grdA Glycine reductase complex selenoprotein A (Selenocysteine), Clostridioides difficile

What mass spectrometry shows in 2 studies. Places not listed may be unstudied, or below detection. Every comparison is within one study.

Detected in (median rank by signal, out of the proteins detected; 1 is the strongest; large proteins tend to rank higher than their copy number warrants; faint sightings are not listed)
  cultured cells [rank 570 of 1700 (2 studies, 280 to 860)]
  cultured cells (Clostridioides difficile with Agathobacter rectalis) [rank 1000 of 1700 (1 study)]

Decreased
  co-culture with Agathobacter rectalis vs mono-culture — Clostridioides difficile 630 grown anaerobically in mGAM medium — 5.6× (n=4)